Putative coatomer subunit beta'-3 (Os02g0209000) in Oryza sativa

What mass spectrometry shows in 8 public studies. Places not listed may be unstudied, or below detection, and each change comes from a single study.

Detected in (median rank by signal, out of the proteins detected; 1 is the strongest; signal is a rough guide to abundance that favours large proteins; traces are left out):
cultured cells | #320 of 1900 (1 study)
leaf (Oryza sativa with Magnaporthe oryzae) | #460 of 2300 (1 study)
leaf | #870 of 6200 (5 studies, 660 to 2200)
seed | #940 of 6000 (1 study)
shoot | #900 of 4300 (1 study)
shoot (Oryza sativa with Rhizoctonia solani) | #1000 of 4300 (1 study)
seedling | #1200 of 4200 (1 study)